## F33D4.4 Putative sphingolipid delta(4)-desaturase, Caenorhabditis elegans [O44186]

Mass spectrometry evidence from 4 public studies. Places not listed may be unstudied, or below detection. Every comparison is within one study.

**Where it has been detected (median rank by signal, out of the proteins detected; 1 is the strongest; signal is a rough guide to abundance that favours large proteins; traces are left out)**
  intestine [#1500 of 2100 (1 study)]
  whole animal [#4000 of 6000 (1 study)]

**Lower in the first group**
  day 6 vs day 0, wild type — insoluble protein aggregates from Caenorhabditis elegans — 2.3-fold (n=3)
  adult day 12 vs adult day 2, both control RNAi — whole adult Caenorhabditis elegans worms fed E. coli HT115 — 2.7-fold (n=5)

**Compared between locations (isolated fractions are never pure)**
  gonad vs intestine, single-worm tissue — Caenorhabditis elegans — quantified only in intestine, 1 worm (n=6)